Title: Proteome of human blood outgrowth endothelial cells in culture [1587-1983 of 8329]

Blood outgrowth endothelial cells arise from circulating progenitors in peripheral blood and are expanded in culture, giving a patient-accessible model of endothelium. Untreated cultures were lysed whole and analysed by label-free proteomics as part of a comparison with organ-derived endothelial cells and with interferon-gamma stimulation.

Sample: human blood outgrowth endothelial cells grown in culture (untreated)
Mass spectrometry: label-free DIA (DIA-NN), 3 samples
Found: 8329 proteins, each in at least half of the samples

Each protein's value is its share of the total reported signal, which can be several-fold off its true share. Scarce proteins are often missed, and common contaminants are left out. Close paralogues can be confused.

gene,description,abundance (ppm)
LIMA1,LIM domain and actin-binding protein 1,76
AFG2B,ATPase family gene 2 protein homolog B,76
SACM1L,Phosphatidylinositol-3-phosphatase SAC1,76
GUSB,Beta-glucuronidase,76
PFDN5,Prefoldin subunit 5,76
ACIN1,Apoptotic chromatin condensation inducer in the nucleus,76
PHGDH,D-3-phosphoglycerate dehydrogenase,76
DDX19A/DDX19B,ATP-dependent RNA helicase DDX19A,76
MRPL17,Large ribosomal subunit protein bL17m,76
FAM98A,Protein FAM98A,76
PITPNB,Phosphatidylinositol transfer protein beta isoform,76
PABPN1,Polyadenylate-binding protein 2,75
PLP2,Proteolipid protein 2,75
SPPL2A,Signal peptide peptidase-like 2A,75
EIF3I,Eukaryotic translation initiation factor 3 subunit I,75
LANCL1,Glutathione S-transferase LANCL1,75
P3H3,Prolyl 3-hydroxylase 3,75
TM9SF2,Transmembrane 9 superfamily member 2,75
PPIL1,Peptidyl-prolyl cis-trans isomerase-like 1,75
UBFD1,Ubiquitin domain-containing protein UBFD1,75
EBP,"3-beta-hydroxysteroid-Delta(8),Delta(7)-isomerase",75
DIAPH2,Protein diaphanous homolog 2,75
TP53BP1,TP53-binding protein 1,75
AKT1,RAC-alpha serine/threonine-protein kinase,75
VPS4B,Vacuolar protein sorting-associated protein 4B,75
P3H4,Endoplasmic reticulum protein SC65,75
FAF2,FAS-associated factor 2,74
TRIP10,Cdc42-interacting protein 4,74
BCAR1,Breast cancer anti-estrogen resistance protein 1,74
NPTN,Neuroplastin,74
ABCF2,ATP-binding cassette sub-family F member 2,74
MFSD10,Major facilitator superfamily domain-containing protein 10,74
HIBCH,"3-hydroxyisobutyryl-CoA hydrolase, mitochondrial",74
ENSA,Alpha-endosulfine,74
KIF1B,Kinesin-like protein KIF1B,74
AGK,"Acylglycerol kinase, mitochondrial",74
SNX6,Sorting nexin-6,74
SORBS3,Vinexin,74
SEC24A,Protein transport protein Sec24A,74
TBCB,Tubulin-folding cofactor B,74
MTAP,S-methyl-5'-thioadenosine phosphorylase,74
PTK2,Focal adhesion kinase 1,74
GLCE,D-glucuronyl C5-epimerase,74
NUP205,Nuclear pore complex protein Nup205,73
TSPAN15,Tetraspanin-15,73
RAB8A,Ras-related protein Rab-8A,73
SLC25A4,ADP/ATP translocase 1,73
RAD23A,UV excision repair protein RAD23 homolog A,73
TMEM205,Transmembrane protein 205,73
SORD,Sorbitol dehydrogenase,73
SNX2,Sorting nexin-2,73
MAP4K4,Mitogen-activated protein kinase kinase kinase kinase 4,73
MRPL45,Large ribosomal subunit protein mL45,73
ABLIM1,Actin-binding LIM protein 1,73
PDAP1,28 kDa heat- and acid-stable phosphoprotein,73
VPS4A,Vacuolar protein sorting-associated protein 4A,73
CELF1,CUGBP Elav-like family member 1,73
PDK3,"[Pyruvate dehydrogenase (acetyl-transferring)] kinase isozyme 3, mitochondrial",73
SKIC3,Superkiller complex protein 3,72
SAE1,SUMO-activating enzyme subunit 1,72
HMGB3,High mobility group protein B3,72
AVL9,Late secretory pathway protein AVL9 homolog,72
SLC29A1,Equilibrative nucleoside transporter 1,72
IDH3A,"Isocitrate dehydrogenase [NAD] subunit alpha, mitochondrial",72
PEX11B,Peroxisomal membrane protein 11B,72
COPS6,COP9 signalosome complex subunit 6,72
MINPP1,Multiple inositol polyphosphate phosphatase 1,72
SAFB,Scaffold attachment factor B1,72
VAPB,Vesicle-associated membrane protein-associated protein B/C,72
RAP2A/RAP2B/RAP2C,Ras-related protein Rap-2a,72
BLVRB,Flavin reductase (NADPH),72
DLAT,"Dihydrolipoyllysine-residue acetyltransferase component of pyruvate dehydrogenase complex, mitochondrial",72
SLC25A11,Mitochondrial 2-oxoglutarate/malate carrier protein,71
YIPF5,Protein YIPF5,71
INF2,Inverted formin-2,71
RIC8A,Chaperone Ric-8A,71
EPB41L2,Band 4.1-like protein 2,71
PAIP1,Polyadenylate-binding protein-interacting protein 1,71
NT5DC2,5'-nucleotidase domain-containing protein 2,71
H2AC20/H2AC18,Histone H2A type 2-C,71
PTPN11,Tyrosine-protein phosphatase non-receptor type 11,71
AIFM1,"Apoptosis-inducing factor 1, mitochondrial",71
TRMT112,Multifunctional methyltransferase subunit TRM112-like protein,71
TMCO1,Calcium load-activated calcium channel,71
SLC16A1,Monocarboxylate transporter 1,70
MRPL15,Large ribosomal subunit protein uL15m,70
GCDH,"Glutaryl-CoA dehydrogenase, mitochondrial",70
MOB1B/MOB1A,MOB kinase activator 1B,70
TRO/MAGED2,Trophinin,70
PREPL,Prolyl endopeptidase-like,70
PQBP1,Polyglutamine-binding protein 1,70
PCYT1A,Choline-phosphate cytidylyltransferase A,70
STK24,Serine/threonine-protein kinase 24,70
C11orf68,UPF0696 protein C11orf68,70
CASP7,Caspase-7,70
GOLGB1,Golgin subfamily B member 1,70
SPTLC1,Serine palmitoyltransferase 1,70
RABIF,Guanine nucleotide exchange factor MSS4,70
CHST14,Carbohydrate sulfotransferase 14,70
GSTT1,Glutathione S-transferase theta-1,70
TOMM70,Mitochondrial import receptor subunit TOM70,70
ITGA6,Integrin alpha-6,70
RBMS1,"RNA-binding motif, single-stranded-interacting protein 1",70
NCEH1,Neutral cholesterol ester hydrolase 1,70
RAP2B,Ras-related protein Rap-2b,70
GFPT1,Glutamine--fructose-6-phosphate aminotransferase [isomerizing] 1,70
RAB35,Ras-related protein Rab-35,70
MTA2,Metastasis-associated protein MTA2,70
DAB2,Disabled homolog 2,69
NUBP1,Cytosolic Fe-S cluster assembly factor NUBP1,69
UBXN1,UBX domain-containing protein 1,69
H6PD,GDH/6PGL endoplasmic bifunctional protein,69
RAB15,Ras-related protein Rab-15,69
SEC63,Translocation protein SEC63 homolog,69
ACP2,Lysosomal acid phosphatase,69
HOMER3,Homer protein homolog 3,69
TWF1,Twinfilin-1,69
BAG3,BAG family molecular chaperone regulator 3,69
CUL4B,Cullin-4B,69
NDUFS7,"NADH dehydrogenase [ubiquinone] iron-sulfur protein 7, mitochondrial",69
GMFG,Glia maturation factor gamma,69
CBX1,Chromobox protein homolog 1,69
ARF5,ADP-ribosylation factor 5,69
SF3B6,Splicing factor 3B subunit 6,69
TTLL12,Tubulin--tyrosine ligase-like protein 12,69
RCC2,Protein RCC2,69
MOB4,MOB-like protein phocein,69
FHOD1,FH1/FH2 domain-containing protein 1,68
NDUFAB1,"Acyl carrier protein, mitochondrial",68
DRG1,Developmentally-regulated GTP-binding protein 1,68
TWF2,Twinfilin-2,68
RAD21,Double-strand-break repair protein rad21 homolog,68
CARHSP1,Calcium-regulated heat-stable protein 1,68
STAU1,Double-stranded RNA-binding protein Staufen homolog 1,68
EXOC2,Exocyst complex component 2,68
NECTIN2,Nectin-2,68
GRB2,Growth factor receptor-bound protein 2,68
CPNE3,Copine-3,68
ITPA,Inosine triphosphate pyrophosphatase,68
CRTAP,Cartilage-associated protein,68
PRKAA1,5'-AMP-activated protein kinase catalytic subunit alpha-1,68
SDF4,45 kDa calcium-binding protein,68
NDRG3,Protein NDRG3,68
ADGRL4,Adhesion G protein-coupled receptor L4,68
DNAJA1,DnaJ homolog subfamily A member 1,68
SP100,Nuclear autoantigen Sp-100,68
GSTM3,Glutathione S-transferase Mu 3,68
CAV2,Caveolin-2,68
BPNT1,"3'(2'),5'-bisphosphate nucleotidase 1",68
DNPH1,5-hydroxymethyl-dUMP N-hydrolase,68
AP1G1,AP-1 complex subunit gamma-1,68
ADAMTS4,A disintegrin and metalloproteinase with thrombospondin motifs 4,68
NAGA,Alpha-N-acetylgalactosaminidase,68
EFL1,Elongation factor-like GTPase 1,67
CRYL1,Lambda-crystallin homolog,67
NDUFB1,NADH dehydrogenase [ubiquinone] 1 beta subcomplex subunit 1,67
MGAT2,"Alpha-1,6-mannosyl-glycoprotein 2-beta-N-acetylglucosaminyltransferase",67
RELA,Transcription factor p65,67
MLEC,Malectin,67
AP3M1,AP-3 complex subunit mu-1,67
KIF18B,Kinesin-like protein KIF18B,67
EXOC7,Exocyst complex component 7,67
JAG2,Protein jagged-2,67
HERC4,Probable E3 ubiquitin-protein ligase HERC4,67
DKC1,H/ACA ribonucleoprotein complex subunit DKC1,67
CMAS,N-acylneuraminate cytidylyltransferase,67
DCTN6,Dynactin subunit 6,67
RASA1,Ras GTPase-activating protein 1,67
SNX1,Sorting nexin-1,67
PRPF40A,Pre-mRNA-processing factor 40 homolog A,66
NDUFS8,"NADH dehydrogenase [ubiquinone] iron-sulfur protein 8, mitochondrial",66
ACAD9,"Complex I assembly factor ACAD9, mitochondrial",66
GSDMD,Gasdermin-D,66
CHCHD3,MICOS complex subunit MIC19,66
ALDH3A2,Aldehyde dehydrogenase family 3 member A2,66
GALNS,N-acetylgalactosamine-6-sulfatase,66
CCDC50,Coiled-coil domain-containing protein 50,66
AFDN,Afadin,66
ATP6V1C1,V-type proton ATPase subunit C 1,66
PRRC1,Protein PRRC1,65
ATP6AP1,V-type proton ATPase subunit S1,65
XXYLT1,Xyloside xylosyltransferase 1,65
SUCLG2,"Succinate--CoA ligase [GDP-forming] subunit beta, mitochondrial",65
CHMP5,Charged multivesicular body protein 5,65
HLA-H/HLA-A,"Putative HLA class I histocompatibility antigen, alpha chain H",65
ARL8A,ADP-ribosylation factor-like protein 8A,65
ATP6V0A1,V-type proton ATPase 116 kDa subunit a 1,65
C1QTNF5,Complement C1q tumor necrosis factor-related protein 5,65
RTCA,RNA 3'-terminal phosphate cyclase,65
ZNF706,Zinc finger protein 706,65
NDUFB9,NADH dehydrogenase [ubiquinone] 1 beta subcomplex subunit 9,65
GSPT1/GSPT2,Eukaryotic peptide chain release factor GTP-binding subunit ERF3A,65
TIAL1,Nucleolysin TIAR,65
NDUFB3,NADH dehydrogenase [ubiquinone] 1 beta subcomplex subunit 3,65
TNPO2,Transportin-2,65
PIN1,Peptidyl-prolyl cis-trans isomerase NIMA-interacting 1,65
VPS13C,Intermembrane lipid transfer protein VPS13C,65
EMC7,Endoplasmic reticulum membrane protein complex subunit 7,65
ATP6AP2,Renin receptor,65
SF3A1,Splicing factor 3A subunit 1,65
CRYGC,Gamma-crystallin C,64
PLD3,5'-3' exonuclease PLD3,64
RCN2,Reticulocalbin-2,64
TPP2,Tripeptidyl-peptidase 2,64
IL6ST,Interleukin-6 receptor subunit beta,64
UNC45A,Protein unc-45 homolog A,64
TECR,Very-long-chain enoyl-CoA reductase,64
NIT2,Omega-amidase NIT2,64
NOS3,Nitric oxide synthase 3,64
ARL1,ADP-ribosylation factor-like protein 1,64
LAMTOR3,Ragulator complex protein LAMTOR3,64
GNAI3,Guanine nucleotide-binding protein G(i) subunit alpha-3,64
CD47,Leukocyte surface antigen CD47,64
TPR,Nucleoprotein TPR,64
NASP,Nuclear autoantigenic sperm protein,64
DCP1B,mRNA-decapping enzyme 1B,64
FAM120A,Constitutive coactivator of PPAR-gamma-like protein 1,64
ANGPT2,Angiopoietin-2,64
RAB33B,Ras-related protein Rab-33B,64
ADD3,Gamma-adducin,64
CAB39L/CAB39,Calcium-binding protein 39-like,63
MT-CO1,Cytochrome c oxidase subunit 1,63
CTNNBL1,Beta-catenin-like protein 1,63
H1-10,Histone H1.10,63
NDUFB2,"NADH dehydrogenase [ubiquinone] 1 beta subcomplex subunit 2, mitochondrial",63
SLC25A13,"Electrogenic aspartate/glutamate antiporter SLC25A13, mitochondrial",63
MCFD2,Multiple coagulation factor deficiency protein 2,63
ACSL4,Long-chain-fatty-acid--CoA ligase 4,63
LSM8,U6 snRNA-associated Sm-like protein LSm8,63
HDAC2,Histone deacetylase 2,63
EPS15L1,Epidermal growth factor receptor substrate 15-like 1,63
EIF2A,Eukaryotic translation initiation factor 2A,63
CCT6B,T-complex protein 1 subunit zeta-2,63
JAK1,Tyrosine-protein kinase JAK1,63
RBX1,E3 ubiquitin-protein ligase RBX1,63
RHOT2,Mitochondrial Rho GTPase 2,63
HCFC1,Host cell factor 1,63
MRPS34,Small ribosomal subunit protein mS34,63
TRIP11,Thyroid receptor-interacting protein 11,63
LONP1,"Lon protease homolog, mitochondrial",62
ATAD3A,ATPase family AAA domain-containing protein 3A,62
TRMT61A,tRNA (adenine(58)-N(1))-methyltransferase catalytic subunit TRMT61A,62
DEK,Protein DEK,62
ARL6IP1,ADP-ribosylation factor-like protein 6-interacting protein 1,62
PPP4R1,Serine/threonine-protein phosphatase 4 regulatory subunit 1,62
ABHD14B,Putative protein-lysine deacylase ABHD14B,62
NXN,Nucleoredoxin,62
DUSP3,Dual specificity protein phosphatase 3,62
TCAF2,TRPM8 channel-associated factor 2,62
CLINT1,Clathrin interactor 1,62
ADSL,Adenylosuccinate lyase,62
PGAM5,"Serine/threonine-protein phosphatase PGAM5, mitochondrial",62
NOVA1/NOVA2,RNA-binding protein Nova-1,62
PRPF6,Pre-mRNA-processing factor 6,62
SUCLA2,"Succinate--CoA ligase [ADP-forming] subunit beta, mitochondrial",62
NDUFAF2,NADH dehydrogenase [ubiquinone] 1 alpha subcomplex assembly factor 2,62
DAZAP1,DAZ-associated protein 1,62
NUDT4,Diphosphoinositol polyphosphate phosphohydrolase 2,61
RPA2,Replication protein A 32 kDa subunit,61
RBM12,RNA-binding protein 12,61
SLC30A7,Zinc transporter 7,61
DOCK3/DOCK4,Dedicator of cytokinesis protein 3,61
NDUFV1,"NADH dehydrogenase [ubiquinone] flavoprotein 1, mitochondrial",61
LGMN,Legumain,61
UBLCP1,Ubiquitin-like domain-containing CTD phosphatase 1,61
RALB,Ras-related protein Ral-B,61
ALCAM,CD166 antigen,61
GTF2I,General transcription factor II-I,61
GMPPB,Mannose-1-phosphate guanylyltransferase catalytic subunit beta,61
CRKL,Crk-like protein,61
ADGRF5,Adhesion G protein-coupled receptor F5,61
TAF15,TATA-binding protein-associated factor 2N,61
UTRN,Utrophin,61
LRRC40,Leucine-rich repeat-containing protein 40,61
SUMF2,Inactive C-alpha-formylglycine-generating enzyme 2,61
NDUFA2,NADH dehydrogenase [ubiquinone] 1 alpha subcomplex subunit 2,61
USP10,Ubiquitin carboxyl-terminal hydrolase 10,61
SLC25A20,Mitochondrial carnitine/acylcarnitine carrier protein,61
TOMM5,Mitochondrial import receptor subunit TOM5 homolog,61
GFM1,"Elongation factor G, mitochondrial",61
NUP98,Nuclear pore complex protein Nup98-Nup96,61
ADPGK,ADP-dependent glucokinase,61
PFKM,"ATP-dependent 6-phosphofructokinase, muscle type",61
STXBP3,Syntaxin-binding protein 3,60
PEX14,Peroxisomal membrane protein PEX14,60
CSTF2,Cleavage stimulation factor subunit 2,60
UAP1,UDP-N-acetylhexosamine pyrophosphorylase,60
TFAM,"Transcription factor A, mitochondrial",60
SPR,Sepiapterin reductase,60
ANKFY1,Rabankyrin-5,60
ARHGAP29,Rho GTPase-activating protein 29,60
DUSP23,Dual specificity protein phosphatase 23,60
AGPS,"Alkyldihydroxyacetonephosphate synthase, peroxisomal",60
CD99,CD99 antigen,60
Q6ZSR9,Uncharacterized protein FLJ45252,60
FCGRT,IgG receptor FcRn large subunit p51,60
TSN,Translin,60
TIE1,Tyrosine-protein kinase receptor Tie-1,60
TRAM1,Translocating chain-associated membrane protein 1,60
OGDH,2-oxoglutarate dehydrogenase complex component E1,60
AKR1C3,Aldo-keto reductase family 1 member C3,60
NDRG1,Protein NDRG1,60
CAMK2D,Calcium/calmodulin-dependent protein kinase type II subunit delta,60
YES1,Tyrosine-protein kinase Yes,60
BCL2L13,Bcl-2-like protein 13,60
HADH,"Hydroxyacyl-coenzyme A dehydrogenase, mitochondrial",60
USP9Y/USP9X,Ubiquitin carboxyl-terminal hydrolase 9Y,60
GOLGA2,Golgin subfamily A member 2,60
ABCC1,Multidrug resistance-associated protein 1,60
OSBP,Oxysterol-binding protein 1,60
HSPA4L,Heat shock 70 kDa protein 4L,60
NUP50,Nuclear pore complex protein Nup50,60
SMU1,WD40 repeat-containing protein SMU1,59
RAB18,Ras-related protein Rab-18,59
IDUA,Alpha-L-iduronidase,59
RANBP2,E3 SUMO-protein ligase RanBP2,59
LEMD2,LEM domain-containing protein 2,59
RBM8A,RNA-binding protein 8A,59
AP1S1,AP-1 complex subunit sigma-1A,59
PELP1,"Proline-, glutamic acid- and leucine-rich protein 1",59
PSMF1,Proteasome inhibitor PI31 subunit,59
TRAP1,"Heat shock protein 75 kDa, mitochondrial",59
SLX9,Ribosome biogenesis protein SLX9 homolog,59
FKBP11,Peptidyl-prolyl cis-trans isomerase FKBP11,59
FLT1,Vascular endothelial growth factor receptor 1,59
TIA1,Cytotoxic granule associated RNA binding protein TIA1,59
CDC5L,Cell division cycle 5-like protein,59
DNASE2,Deoxyribonuclease-2-alpha,59
NAGLU,Alpha-N-acetylglucosaminidase,59
UQCRQ,Cytochrome b-c1 complex subunit 8,59
MT-ATP8,ATP synthase F(0) complex subunit 8,59
ACTL6A,Actin-like protein 6A,59
SLC25A22,Mitochondrial glutamate carrier 1,59
LIMCH1,LIM and calponin homology domains-containing protein 1,58
SNRPF,Small nuclear ribonucleoprotein F,58
PSMD9,26S proteasome non-ATPase regulatory subunit 9,58
UAP1L1,UDP-N-acetylhexosamine pyrophosphorylase-like protein 1,58
FUCA2,Plasma alpha-L-fucosidase,58
GMDS,"GDP-mannose 4,6 dehydratase",58
EOGT,EGF domain-specific O-linked N-acetylglucosamine transferase,58
UBR4,E3 ubiquitin-protein ligase UBR4,58
APPL1,DCC-interacting protein 13-alpha,58
TGFBI,Transforming growth factor-beta-induced protein ig-h3,58
TMED4,Transmembrane emp24 domain-containing protein 4,58
FAHD2A,"Oxaloacetate tautomerase FAHD2A, mitochondrial",58
DDX6,Probable ATP-dependent RNA helicase DDX6,58
LNPEP,Leucyl-cystinyl aminopeptidase,58
AIP,AH receptor-interacting protein,58
ITSN1,Intersectin-1,58
MMP2,72 kDa type IV collagenase,58
RABGGTB,Geranylgeranyl transferase type-2 subunit beta,58
MYO5A,Unconventional myosin-Va,58
CLPTM1,Putative lipid scramblase CLPTM1,58
PFDN4,Prefoldin subunit 4,58
MYBBP1A,Myb-binding protein 1A,58
SELP,P-selectin,58
ERBIN,Erbin,58
PYCARD,Apoptosis-associated speck-like protein containing a CARD,58
GPS1,COP9 signalosome complex subunit 1,58
PPIH,Peptidyl-prolyl cis-trans isomerase H,58
AP3D1,AP-3 complex subunit delta-1,58
TRIOBP,TRIO and F-actin-binding protein,57
PIK3C3,Phosphatidylinositol 3-kinase catalytic subunit type 3,57
COPS4,COP9 signalosome complex subunit 4,57
GGCT,Gamma-glutamylcyclotransferase,57
SULT1B1,Sulfotransferase 1B1,57
UBQLN1,Ubiquilin-1,57
SRSF4,Serine/arginine-rich splicing factor 4,57
ESYT2,Extended synaptotagmin-2,57
ACOT13,Acyl-coenzyme A thioesterase 13,57
PTX3,Pentraxin-related protein PTX3,57
PLA2G15,Lysosomal phospholipase A and acyltransferase,57
MRPL37,Large ribosomal subunit protein mL37,57
LBR,Delta(14)-sterol reductase LBR,57
DCP1A,mRNA-decapping enzyme 1A,57
MCM7,DNA replication licensing factor MCM7,57
RABGAP1,Rab GTPase-activating protein 1,57
PRKD2,Serine/threonine-protein kinase D2,57
SRPRB,Signal recognition particle receptor subunit beta,57
RBM4,RNA-binding protein 4,57
GCAT,"2-amino-3-ketobutyrate coenzyme A ligase, mitochondrial",57
RP2,Protein XRP2,57
COPS3,COP9 signalosome complex subunit 3,56
MICOS10,MICOS complex subunit MIC10,56
ABCD3,ATP-binding cassette sub-family D member 3,56
SLIRP,"SRA stem-loop-interacting RNA-binding protein, mitochondrial",56
LRRC57,Leucine-rich repeat-containing protein 57,56
OVCA2,Esterase OVCA2,56
NAT10,RNA cytidine acetyltransferase,56
CUL3,Cullin-3,56
CCAR1,Cell division cycle and apoptosis regulator protein 1,56
FGF2,Fibroblast growth factor 2,56
TXLNA,Alpha-taxilin,56
RAB3GAP2,Rab3 GTPase-activating protein non-catalytic subunit,56
EDNRB,Endothelin receptor type B,56
NSUN2,RNA cytosine C(5)-methyltransferase NSUN2,56
SUMF1,Formylglycine-generating enzyme,56